# cstf-64-prov (Cstf-64-prov protein) in Xenopus laevis

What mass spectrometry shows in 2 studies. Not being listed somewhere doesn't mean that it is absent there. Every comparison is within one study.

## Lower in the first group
  chromatin-bound proteins from sperm chromatin incubated in Xenopus laevis egg extract; Polk depletion vs mock depletion, on UV-C treated sperm chromatin: 2.7x (n=4)

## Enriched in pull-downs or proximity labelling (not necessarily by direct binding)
  antibody pull-downs from Xenopus laevis egg extract; SCAI-N antibody pull-down vs control IgG: 5.2x (n=4)
  antibody pull-downs from Xenopus laevis egg extract; SCAI-C antibody pull-down vs control IgG: 63x (n=4)